**lgg-1, Protein lgg-1 in Caenorhabditis elegans [Q09490]**

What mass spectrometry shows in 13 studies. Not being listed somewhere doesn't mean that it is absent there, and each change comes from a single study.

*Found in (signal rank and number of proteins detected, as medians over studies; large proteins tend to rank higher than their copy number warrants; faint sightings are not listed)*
- young adult | no. 1300 of 4900 (1 study)
- embryo | no. 840 of 1900 (1 study)
- whole animal | no. 1500 of 5200 (2 studies, 1300 to 1700)
- dauer larva | no. 1500 of 3100 (1 study)
- whole organism | no. 1800 of 3800 (3 studies, 1800 to 2000)
- whole body | no. 2300 of 5200 (4 studies, 1200 to 3000)

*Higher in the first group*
- insoluble protein aggregates from Caenorhabditis elegans | day 6 vs day 0, wild type | 2.6× (n=3)
- whole 4-day-old adult Caenorhabditis elegans EG1285 unc-47p::GFP GABAergic reporter worms | 200 µg/mL silica nanoparticles vs water mock control | 1.7× (n=6)

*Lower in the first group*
- whole daf-2(e1370) mutant Caenorhabditis elegans larvae | L3 larvae (exiting dauer) vs dauer larvae | 10× (n=3)

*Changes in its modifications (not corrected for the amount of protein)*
- K40 ubiquitination (diGly remnant on lysine) (Q09490): whole day-5 adult Caenorhabditis elegans worms | rpn-6 RNAi vs empty-vector RNAi | 4.9× lower (n=3)